Nucleolar protein 56 (C4B63_21g255) in Trypanosoma cruzi

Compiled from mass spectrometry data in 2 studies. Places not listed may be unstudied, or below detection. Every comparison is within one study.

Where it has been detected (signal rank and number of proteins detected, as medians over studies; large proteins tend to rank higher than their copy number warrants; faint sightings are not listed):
- cultured cells (Trypanosoma cruzi with Rattus norvegicus) — no. 280 of 3100 (1 study)
- cultured cells — no. 400 of 3200 (1 study)

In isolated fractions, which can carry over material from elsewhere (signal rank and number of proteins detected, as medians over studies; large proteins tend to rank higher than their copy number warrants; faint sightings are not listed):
- cultured cells, soluble fraction — no. 550 of 2000 (1 study)

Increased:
- Trypanosoma cruzi Sylvio X10 amastigotes purified from infected H9-C2 cardiomyocyte cultures vs Trypanosoma cruzi Sylvio X10 epimastigotes from axenic culture | amastigotes vs epimastigotes | 1.3-fold (n=4)

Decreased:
- Trypanosoma cruzi Sylvio X10 metacyclic trypomastigotes purified from culture vs Trypanosoma cruzi Sylvio X10 epimastigotes from axenic culture | metacyclic trypomastigotes vs epimastigotes | 1.5-fold (n=4)